**Homo sapiens DKFZp686M24262, Medium-chain specific acyl-CoA dehydrogenase, mitochondrial [Q5HYG7]**

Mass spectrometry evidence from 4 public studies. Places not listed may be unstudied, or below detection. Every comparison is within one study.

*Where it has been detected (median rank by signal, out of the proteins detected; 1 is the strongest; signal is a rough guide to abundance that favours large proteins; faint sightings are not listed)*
craniopharyngioma	rank 510 of 5300 (1 study)
hTERT-BJ-5ta fibroblasts	rank 1200 of 2300 (1 study)
coronary artery smooth muscle cells	rank 2000 of 3600 (2 studies)